**Sus scrofa HYPK, Huntingtin interacting protein K [A0A4X1V7M8]**

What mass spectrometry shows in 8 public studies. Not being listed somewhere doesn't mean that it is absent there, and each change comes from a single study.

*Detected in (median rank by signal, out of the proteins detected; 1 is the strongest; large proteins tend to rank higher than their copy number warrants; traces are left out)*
skeletal muscle; no. 540 of 780 (1 study)
endometrium; no. 1600 of 5100 (1 study)
liver; no. 2000 of 5600 (1 study)
pancreatic ductal organoids; no. 3100 of 8300 (1 study)
skeletal muscle; no. 1900 of 3000 (1 study)
longissimus dorsi muscle; no. 2600 of 5100 (1 study)
pancreas; no. 3200 of 6900 (1 study)
anterior pituitary cells; no. 3100 of 6400 (1 study)